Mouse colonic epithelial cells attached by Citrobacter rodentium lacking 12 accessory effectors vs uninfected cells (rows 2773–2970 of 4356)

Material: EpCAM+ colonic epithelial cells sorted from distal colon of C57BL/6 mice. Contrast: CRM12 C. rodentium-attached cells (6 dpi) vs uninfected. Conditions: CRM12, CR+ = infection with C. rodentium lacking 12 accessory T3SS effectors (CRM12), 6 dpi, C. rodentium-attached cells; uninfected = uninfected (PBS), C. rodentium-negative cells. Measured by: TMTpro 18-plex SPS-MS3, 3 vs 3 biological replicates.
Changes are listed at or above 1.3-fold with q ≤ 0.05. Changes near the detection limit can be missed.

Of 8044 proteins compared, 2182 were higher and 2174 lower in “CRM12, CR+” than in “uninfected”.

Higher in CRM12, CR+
Slfn9 (Schlafen family member 9) [B1ARD6]: 1.7-fold, 3/3 agree; Mcm5 (DNA replication licensing factor MCM5) [P49718]: 1.7-fold, 3/3 agree; Yipf1 (Protein YIPF1) [Q91VU1]: 1.7-fold, 3/3 agree; Pag1 (Phosphoprotein associated with glycosphingolipid-enriched microdomains 1) [Q3U1F9]: 1.7-fold, 3/3 agree; Sel1l3 (Protein sel-1 homolog 3) [Q80TS8]: 1.7-fold, 3/3 agree; Zcchc7 (Zinc finger CCHC domain-containing protein 7) [B1AX39]: 1.7-fold, 3/3 agree; Ldah (Lipid droplet-associated hydrolase) [Q8BVA5]: 1.7-fold, 3/3 agree; Txndc15 (Thioredoxin domain-containing protein 15) [Q6P6J9]: 1.7-fold, 3/3 agree; Rrm1 (Ribonucleoside-diphosphate reductase large subunit) [P07742]: 1.7-fold, 3/3 agree; Mief2 (Mitochondrial dynamics protein MID49) [Q5NCS9]: 1.7-fold, 3/3 agree; Noa1 (Nitric oxide-associated protein 1) [Q9JJG9]: 1.7-fold, 3/3 agree; Cenpu (Centromere protein U) [Q8C4M7]: 1.7-fold, 3/3 agree; Ikzf2 (Zinc finger protein Helios) [P81183]: 1.7-fold, 3/3 agree; Ktn1 (Kinectin) [Q61595]: 1.7-fold, 3/3 agree; solA (N-methyl-L-tryptophan oxidase) [D2TT65] from Citrobacter rodentium: 1.7-fold, 3/3 agree; Alyref (THO complex subunit 4) [O08583]: 1.7-fold, 3/3 agree; Rpf2 (Ribosome production factor 2 homolog) [Q9JJ80]: 1.7-fold, 3/3 agree; Tlr2 (Toll-like receptor 2) [Q9QUN7]: 1.7-fold, 3/3 agree; Cmtm6 (CKLF-like MARVEL transmembrane domain-containing protein 6) [Q9CZ69]: 1.7-fold, 3/3 agree; Orai1 (Calcium release-activated calcium channel protein 1) [Q8BWG9]: 1.7-fold, 3/3 agree; Rnf149 (E3 ubiquitin-protein ligase RNF149) [Q3U2C5]: 1.7-fold, 3/3 agree; Camp (Cathelicidin antimicrobial peptide) [P51437]: 1.6-fold, 3/3 agree; Kif2c (Kinesin-like protein KIF2C) [Q922S8]: 1.6-fold, 3/3 agree; Nagpa (N-acetylglucosamine-1-phosphodiester alpha-N-acetylglucosaminidase) [Q8BJ48]: 1.6-fold, 3/3 agree; Ddx56 (Probable ATP-dependent RNA helicase DDX56) [Q9D0R4]: 1.6-fold, 3/3 agree; Tk1 (Thymidine kinase, cytosolic) [P04184]: 1.6-fold, 3/3 agree; Scfd1 (Sec1 family domain-containing protein 1) [Q8BRF7]: 1.6-fold, 3/3 agree; Dnajb14 (DnaJ homolog subfamily B member 14) [Q149L6]: 1.6-fold, 3/3 agree; iscR (HTH-type transcriptional regulator IscR) [D2TTY7] from Citrobacter rodentium: 1.6-fold, 3/3 agree.
Saa3 (Serum amyloid A-3 protein) [P04918]: 1.6-fold, 3/3 agree; Poglut2 (Protein O-glucosyltransferase 2) [Q9JHP7]: 1.6-fold, 3/3 agree; Rrp7a (Ribosomal RNA-processing protein 7 homolog A) [Q9D1C9]: 1.6-fold, 3/3 agree; Tprn (Taperin) [A2AI08]: 1.6-fold, 3/3 agree; Tmem70 (Transmembrane protein 70, mitochondrial) [Q921N7]: 1.6-fold, 3/3 agree; Gpx7 (Glutathione peroxidase 7) [Q99LJ6]: 1.6-fold, 3/3 agree; Steap1 (STEAP1 protein) [Q9CWR7]: 1.6-fold, 3/3 agree; Pxmp4 (Peroxisomal membrane protein 4) [Q9JJW0]: 1.6-fold, 3/3 agree; Ccdc12 (Coiled-coil domain-containing protein 12) [Q8R344]: 1.6-fold, 3/3 agree; Eri1 (3'-5' exoribonuclease 1) [Q7TMF2]: 1.6-fold, 3/3 agree; Gabarapl2 (Gamma-aminobutyric acid receptor-associated protein-like 2) [P60521]: 1.6-fold, 3/3 agree; Pex13 (Peroxisomal membrane protein PEX13) [Q9D0K1]: 1.6-fold, 3/3 agree; Mcm4 (DNA replication licensing factor MCM4) [P49717]: 1.6-fold, 3/3 agree; Hyou1 (Hypoxia up-regulated protein 1) [Q9JKR6]: 1.6-fold, 3/3 agree; Hspa5 (Endoplasmic reticulum chaperone BiP) [P20029]: 1.6-fold, 3/3 agree; Srpra (Signal recognition particle receptor subunit alpha) [Q9DBG7]: 1.6-fold, 3/3 agree; Plch1 (1-phosphatidylinositol 4,5-bisphosphate phosphodiesterase eta-1) [Q4KWH5]: 1.6-fold, 3/3 agree; Dhrs3 (Short-chain dehydrogenase/reductase 3) [O88876]: 1.6-fold, 3/3 agree; Dcbld1 (Discoidin, CUB and LCCL domain-containing protein 1) [Q9D4J3]: 1.6-fold, 3/3 agree; Pomt1 (Protein O-mannosyl-transferase 1) [Q8R2R1]: 1.6-fold, 3/3 agree; Uhrf1 (E3 ubiquitin-protein ligase UHRF1) [Q8VDF2]: 1.6-fold, 3/3 agree; Muc13 (Mucin-13) [P19467]: 1.6-fold, 3/3 agree; Bud13 (BUD13 homolog) [Q8R149]: 1.6-fold, 3/3 agree; Rpf1 (Ribosome production factor 1) [Q7TND5]: 1.6-fold, 3/3 agree; Sft2d3 (Vesicle transport protein SFT2C) [Q9CSV6]: 1.6-fold, 3/3 agree; Oas2 (2'-5'-oligoadenylate synthase 2) [E9Q9A9]: 1.6-fold, 3/3 agree; Rangap1 (Ran GTPase-activating protein 1) [P46061]: 1.6-fold, 3/3 agree; Nol10 (Nucleolar protein 10) [Q5RJG1]: 1.6-fold, 3/3 agree; Ucp2 (Dicarboxylate carrier UCP2) [P70406]: 1.6-fold, 3/3 agree.
Ndst1 (Bifunctional heparan sulfate N-deacetylase/N-sulfotransferase 1) [Q3UHN9]: 1.6-fold, 3/3 agree; Polr1d (DNA-directed RNA polymerases I and III subunit RPAC2) [P97304]: 1.6-fold, 3/3 agree; Suox (Sulfite oxidase, mitochondrial) [Q8R086]: 1.6-fold, 3/3 agree; Dnajc1 (DnaJ homolog subfamily C member 1) [Q61712]: 1.6-fold, 3/3 agree; Q3U6N9 (UPF0488 protein C8orf33 homolog): 1.6-fold, 3/3 agree; Kntc1 (Kinetochore-associated protein 1) [Q8C3Y4]: 1.6-fold, 3/3 agree; Rcl1 (RNA 3'-terminal phosphate cyclase-like protein) [Q9JJT0]: 1.6-fold, 3/3 agree; Eral1 (GTPase Era, mitochondrial) [Q9CZU4]: 1.6-fold, 3/3 agree; Cers4 (Ceramide synthase 4) [Q9D6J1]: 1.6-fold, 3/3 agree; Ipo4 (Importin-4) [Q8VI75]: 1.6-fold, 3/3 agree; Phf14 (PHD finger protein 14) [Q9D4H9]: 1.6-fold, 3/3 agree; Dhx33 (ATP-dependent RNA helicase DHX33) [Q80VY9]: 1.6-fold, 3/3 agree; Znf106 (Zinc finger protein 106) [O88466]: 1.6-fold, 3/3 agree; Prag1 (Inactive tyrosine-protein kinase PRAG1) [Q571I4]: 1.6-fold, 3/3 agree; Man1a1 (Mannosyl-oligosaccharide 1,2-alpha-mannosidase IA) [P45700]: 1.6-fold, 3/3 agree; Sema3b (Semaphorin-3B) [Q62177]: 1.6-fold, 3/3 agree; Retreg1 (Reticulophagy regulator 1) [Q8VE91]: 1.6-fold, 3/3 agree; Slc35f5 (Solute carrier family 35 member F5) [Q8R314]: 1.6-fold, 3/3 agree; Il13ra1 (Interleukin-13 receptor subunit alpha-1) [O09030]: 1.6-fold, 3/3 agree; Cemip2 (Cell surface hyaluronidase) [Q5FWI3]: 1.6-fold, 3/3 agree; Tmem30a (Cell cycle control protein 50A) [Q8VEK0]: 1.6-fold, 3/3 agree; Polk (DNA polymerase kappa) [Q9QUG2]: 1.6-fold, 3/3 agree; Retreg3 (Reticulophagy regulator 3) [Q9CQV4]: 1.6-fold, 3/3 agree; Pex6 (Peroxisomal ATPase PEX6) [Q99LC9]: 1.6-fold, 3/3 agree; Fam177a1 (Protein FAM177A1) [Q8BR63]: 1.6-fold, 3/3 agree; Grwd1 (Glutamate-rich WD repeat-containing protein 1) [Q810D6]: 1.6-fold, 3/3 agree; Aatf (Protein AATF) [Q9JKX4]: 1.6-fold, 3/3 agree; Sdad1 (Protein SDA1 homolog) [Q80UZ2]: 1.6-fold, 3/3 agree; Zdhhc23 (Palmitoyltransferase ZDHHC23) [Q5Y5T3]: 1.6-fold, 3/3 agree.
Htra1 (Serine protease HTRA1) [Q9R118]: 1.6-fold, 3/3 agree; Tcf20 (Transcription factor 20) [Q9EPQ8]: 1.6-fold, 3/3 agree; Pdia6 (Protein disulfide-isomerase A6) [Q922R8]: 1.6-fold, 3/3 agree; Slc7a7 (Y+L amino acid transporter 1) [Q9Z1K8]: 1.6-fold, 3/3 agree; Esf1 (ESF1 homolog) [Q3V1V3]: 1.6-fold, 3/3 agree; Ino80d (INO80 complex subunit D) [Q66JY2]: 1.6-fold, 3/3 agree; Cyp20a1 (Cytochrome P450 20A1) [Q8BKE6]: 1.6-fold, 3/3 agree; Tram1 (Translocating chain-associated membrane protein 1) [Q91V04]: 1.6-fold, 3/3 agree; ROD_45421 (Putative transferase) [D2TNA8] from Citrobacter rodentium: 1.6-fold, 3/3 agree; Cdyl (Chromodomain Y-like protein) [Q9WTK2]: 1.6-fold, 3/3 agree; Safb (Scaffold attachment factor B1) [D3YXK2]: 1.6-fold, 3/3 agree; Slco2a1 (Solute carrier organic anion transporter family member 2A1) [Q9EPT5]: 1.6-fold, 3/3 agree.

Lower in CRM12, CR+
Myh14 (Myosin-14) [Q6URW6]: 1.5-fold, 3/3 agree; Tubgcp4 (Gamma-tubulin complex component 4) [Q9D4F8]: 1.5-fold, 3/3 agree; Tgfbrap1 (Transforming growth factor-beta receptor-associated protein 1) [Q3UR70]: 1.5-fold, 3/3 agree; Ulk3 (Serine/threonine-protein kinase ULK3) [Q3U3Q1]: 1.5-fold, 3/3 agree; Calml4 (Calmodulin-like protein 4) [Q91WQ9]: 1.5-fold, 3/3 agree; Hbb-b1 (Hemoglobin subunit beta-1) [P02088]: 1.5-fold, 3/3 agree; Clip2 (CAP-Gly domain-containing linker protein 2) [Q9Z0H8]: 1.5-fold, 3/3 agree; Unc45a (Protein unc-45 homolog A) [Q99KD5]: 1.5-fold, 3/3 agree; Gatd3 (Glutamine amidotransferase-like class 1 domain-containing protein 3, mitochondrial) [Q9D172]: 1.5-fold, 3/3 agree; Rps6kb2 (Ribosomal protein S6 kinase beta-2) [Q9Z1M4]: 1.5-fold, 3/3 agree.
Fbxo3 (F-box only protein 3) [Q9DC63]: 1.5-fold, 3/3 agree; Ctps2 (CTP synthase 2) [P70303]: 1.5-fold, 3/3 agree; Rdh13 (Retinol dehydrogenase 13) [Q8CEE7]: 1.5-fold, 3/3 agree; Smad3 (Mothers against decapentaplegic homolog 3) [Q8BUN5]: 1.5-fold, 3/3 agree; Mical1 ([F-actin]-monooxygenase MICAL1) [Q8VDP3]: 1.5-fold, 3/3 agree; Trir (Telomerase RNA component interacting RNase) [Q9D735]: 1.5-fold, 3/3 agree; Zranb2 (Zinc finger Ran-binding domain-containing protein 2) [Q9R020]: 1.5-fold, 3/3 agree; Fbxo6 (F-box only protein 6) [Q9QZN4]: 1.5-fold, 3/3 agree; Prr14 (Proline-rich protein 14) [Q7TPN9]: 1.5-fold, 3/3 agree; Borcs6 (BLOC-1-related complex subunit 6) [Q9D6W8]: 1.5-fold, 3/3 agree.
Xpnpep1 (Xaa-Pro aminopeptidase 1) [Q6P1B1]: 1.5-fold, 3/3 agree; Gphn (Gephyrin) [Q8BUV3]: 1.5-fold, 3/3 agree; Strap (Serine-threonine kinase receptor-associated protein) [Q9Z1Z2]: 1.5-fold, 3/3 agree; Slc16a1 (Monocarboxylate transporter 1) [P53986]: 1.5-fold, 3/3 agree; Slc25a23 (Mitochondrial adenyl nucleotide antiporter SLC25A23) [Q6GQS1]: 1.5-fold, 3/3 agree; Ppp6c (Serine/threonine-protein phosphatase 6 catalytic subunit) [Q9CQR6]: 1.5-fold, 3/3 agree; Trim34a (E3 ubiquitin-protein ligase TRIM34A) [Q99PP6]: 1.5-fold, 3/3 agree; Prkx (cAMP-dependent protein kinase catalytic subunit PRKX) [Q922R0]: 1.5-fold, 3/3 agree; Pde3a (cGMP-inhibited 3',5'-cyclic phosphodiesterase 3A) [Q9Z0X4]: 1.5-fold, 3/3 agree; Trim14 (Tripartite motif-containing protein 14) [Q8BVW3]: 1.5-fold, 3/3 agree.
Sytl1 (Synaptotagmin-like protein 1) [Q99N80]: 1.5-fold, 3/3 agree; Cpne3 (Copine-3) [Q8BT60]: 1.5-fold, 3/3 agree; Exoc6 (Exocyst complex component 6) [Q8R313]: 1.5-fold, 3/3 agree; Mtmr7 (Phosphatidylinositol-3-phosphate phosphatase MTMR7) [Q9Z2C9]: 1.5-fold, 3/3 agree; Dcaf11 (DDB1- and CUL4-associated factor 11) [Q91VU6]: 1.5-fold, 3/3 agree; Ctsa (Lysosomal protective protein) [P16675]: 1.5-fold, 3/3 agree; Dlst (Dihydrolipoyllysine-residue succinyltransferase component of 2-oxoglutarate dehydrogenase complex, mitochondrial) [Q9D2G2]: 1.5-fold, 3/3 agree; Rad23a (UV excision repair protein RAD23 homolog A) [P54726]: 1.5-fold, 3/3 agree; Isoc2b (Isochorismatase domain-containing protein 2B) [Q9DCC7]: 1.5-fold, 3/3 agree; Cap1 (Adenylyl cyclase-associated protein 1) [P40124]: 1.5-fold, 3/3 agree.
Tom1l2 (TOM1-like protein 2) [Q5SRX1]: 1.5-fold, 3/3 agree; Aldh7a1 (Alpha-aminoadipic semialdehyde dehydrogenase) [Q9DBF1]: 1.5-fold, 3/3 agree; Ago2 (Protein argonaute-2) [Q8CJG0]: 1.5-fold, 3/3 agree; Tsnax (Translin-associated protein X) [Q9QZE7]: 1.5-fold, 3/3 agree; Hnf1a (Hepatocyte nuclear factor 1-alpha) [P22361]: 1.5-fold, 3/3 agree; Stxbp3 (Syntaxin-binding protein 3) [Q60770]: 1.5-fold, 3/3 agree; Akr7a2 (Aflatoxin B1 aldehyde reductase member 2) [Q8CG76]: 1.5-fold, 3/3 agree; Pik3ca (Phosphatidylinositol 4,5-bisphosphate 3-kinase catalytic subunit alpha isoform) [P42337]: 1.5-fold, 3/3 agree; Kifap3 (Kinesin-associated protein 3) [P70188]: 1.5-fold, 3/3 agree; Elf1 (ETS-related transcription factor Elf-1) [Q60775]: 1.5-fold, 3/3 agree.
Arhgap26 (Rho GTPase-activating protein 26) [Q6ZQ82]: 1.5-fold, 3/3 agree; Ndufb4 (NADH dehydrogenase [ubiquinone] 1 beta subcomplex subunit 4) [Q9CQC7]: 1.5-fold, 3/3 agree; Ugt1a6 (UDP-glucuronosyltransferase 1A6) [Q64435]: 1.5-fold, 3/3 agree; Khsrp (Far upstream element-binding protein 2) [Q3U0V1]: 1.5-fold, 3/3 agree; Kxd1 (KxDL motif-containing protein 1) [Q80XH1]: 1.5-fold, 3/3 agree; Fer (Tyrosine-protein kinase Fer) [P70451]: 1.5-fold, 3/3 agree; Stat5b (Signal transducer and activator of transcription 5B) [P42232]: 1.5-fold, 3/3 agree; Grhpr (Glyoxylate reductase/hydroxypyruvate reductase) [Q91Z53]: 1.5-fold, 3/3 agree; Aldh1b1 (Aldehyde dehydrogenase X, mitochondrial) [Q9CZS1]: 1.5-fold, 3/3 agree; Ydjc (Carbohydrate deacetylase) [Q14BV6]: 1.5-fold, 3/3 agree.
Slc8a1 (Sodium/calcium exchanger 1) [P70414]: 1.5-fold, 3/3 agree; Agap1 (Arf-GAP with GTPase, ANK repeat and PH domain-containing protein 1) [Q8BXK8]: 1.5-fold, 3/3 agree; Ndufa9 (NADH dehydrogenase [ubiquinone] 1 alpha subcomplex subunit 9, mitochondrial) [Q9DC69]: 1.5-fold, 3/3 agree; Ptpn13 (Tyrosine-protein phosphatase non-receptor type 13) [Q64512]: 1.5-fold, 3/3 agree; Pcif1 (mRNA (2'-O-methyladenosine-N(6)-)-methyltransferase) [P59114]: 1.5-fold, 3/3 agree; Pdcl3 (Phosducin-like protein 3) [Q8BVF2]: 1.5-fold, 3/3 agree; Ralgapb (Ral GTPase-activating protein subunit beta) [Q8BQZ4]: 1.5-fold, 3/3 agree; Gipc1 (PDZ domain-containing protein GIPC1) [Q9Z0G0]: 1.5-fold, 3/3 agree; Gmeb2 (Glucocorticoid modulatory element-binding protein 2) [P58929]: 1.5-fold, 3/3 agree; Etfb (Electron transfer flavoprotein subunit beta) [Q9DCW4]: 1.5-fold, 3/3 agree.
Cln5 (Bis(monoacylglycero)phosphate synthase CLN5) [Q3UMW8]: 1.5-fold, 3/3 agree; Rmnd1 (Required for meiotic nuclear division protein 1 homolog) [Q8CI78]: 1.5-fold, 3/3 agree; Stk4 (Serine/threonine-protein kinase 4) [Q9JI11]: 1.5-fold, 3/3 agree; Aldoa (Fructose-bisphosphate aldolase A) [P05064]: 1.5-fold, 3/3 agree; Cisd1 (CDGSH iron-sulfur domain-containing protein 1) [Q91WS0]: 1.5-fold, 3/3 agree; Mob1b (MOB kinase activator 1B) [Q8BPB0]: 1.5-fold, 3/3 agree; Axin1 (Axin-1) [O35625]: 1.5-fold, 3/3 agree; Tnks1bp1 (182 kDa tankyrase-1-binding protein) [P58871]: 1.5-fold, 3/3 agree; Sp100 (Nuclear autoantigen Sp-100) [O35892]: 1.5-fold, 3/3 agree; Nt5c1a (Cytosolic 5'-nucleotidase 1A) [A3KFX0]: 1.5-fold, 3/3 agree.
Akap9 (A-kinase anchor protein 9) [Q70FJ1]: 1.5-fold, 3/3 agree; Dhrs7b (Dehydrogenase/reductase SDR family member 7B) [Q99J47]: 1.5-fold, 3/3 agree; Hadhb (Trifunctional enzyme subunit beta, mitochondrial) [Q99JY0]: 1.5-fold, 3/3 agree; Mtmr3 (Phosphatidylinositol-3,5-bisphosphate 3-phosphatase MTMR3) [Q8K296]: 1.5-fold, 3/3 agree; Vbp1 (Prefoldin subunit 3) [P61759]: 1.5-fold, 3/3 agree; Ndufa13 (NADH dehydrogenase [ubiquinone] 1 alpha subcomplex subunit 13) [Q9ERS2]: 1.5-fold, 3/3 agree; Sod2 (Superoxide dismutase [Mn], mitochondrial) [P09671]: 1.5-fold, 3/3 agree; Psmd5 (26S proteasome non-ATPase regulatory subunit 5) [Q8BJY1]: 1.5-fold, 3/3 agree; Cdv3 (Protein CDV3) [Q4VAA2]: 1.5-fold, 3/3 agree; Mon2 (Protein MON2 homolog) [Q80TL7]: 1.5-fold, 3/3 agree.
Vps25 (Vacuolar protein-sorting-associated protein 25) [Q9CQ80]: 1.5-fold, 3/3 agree; Fhit (Bis(5'-adenosyl)-triphosphatase) [O89106]: 1.5-fold, 3/3 agree; Apoo (MICOS complex subunit Mic26) [Q9DCZ4]: 1.5-fold, 3/3 agree; Naca (Nascent polypeptide-associated complex subunit alpha, muscle-specific form) [P70670]: 1.5-fold, 3/3 agree; Tmem35a (Novel acetylcholine receptor chaperone) [Q9D328]: 1.5-fold, 3/3 agree; Psmd10 (26S proteasome non-ATPase regulatory subunit 10) [Q9Z2X2]: 1.5-fold, 3/3 agree; Lmnb2 (Lamin-B2) [P21619]: 1.5-fold, 3/3 agree; Fibp (Acidic fibroblast growth factor intracellular-binding protein) [Q9JI19]: 1.5-fold, 3/3 agree; Nt5e (5'-nucleotidase) [Q61503]: 1.5-fold, 3/3 agree.